## SRSF5 (SFRS5 protein), Bos taurus

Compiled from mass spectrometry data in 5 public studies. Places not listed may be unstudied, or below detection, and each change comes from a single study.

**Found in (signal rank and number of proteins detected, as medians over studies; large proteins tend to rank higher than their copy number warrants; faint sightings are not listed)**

blastocyst | rank 1100 of 2300 (1 study)
granulosa cells | rank 1600 of 4100 (1 study)
MDBK cells | rank 2200 of 3100 (1 study)

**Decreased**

conventional differentiation medium vs undifferentiated myoblasts in myoblast medium — primary bovine myoblast lines derived from skeletal muscle and expanded in culture — 1.6-fold (n=2)

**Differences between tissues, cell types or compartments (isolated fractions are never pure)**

endometrium vs oviduct — Bos taurus decellularized extracellular matrix — 4.7-fold higher (n=10)